Hordeum vulgare A0A287SM00, Lysine--tRNA ligase

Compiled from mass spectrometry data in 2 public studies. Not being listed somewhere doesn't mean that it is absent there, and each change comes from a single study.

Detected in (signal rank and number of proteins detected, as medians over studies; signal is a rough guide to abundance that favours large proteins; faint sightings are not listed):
root  no. 350 of 1900 (1 study)
shoot  no. 350 of 1800 (1 study)
root tip  no. 1000 of 3900 (1 study)